## I79_006854, Autoimmune regulator in Cricetulus griseus [G3H8W6]

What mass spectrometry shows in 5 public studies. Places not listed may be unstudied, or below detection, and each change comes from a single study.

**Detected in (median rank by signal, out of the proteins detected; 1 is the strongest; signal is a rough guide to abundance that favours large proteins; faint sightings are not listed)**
CHO-K1GS cells [no. 930 of 4700 (1 study)]
CHO cells [no. 780 of 1200 (1 study)]
CHO-K1 cells [no. 1600 of 4400 (3 studies, 1000 to 1900)]

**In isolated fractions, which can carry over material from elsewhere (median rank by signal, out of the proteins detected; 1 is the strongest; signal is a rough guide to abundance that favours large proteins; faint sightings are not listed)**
CHO cells, subcellular fractions pooled [no. 780 of 4600 (1 study)]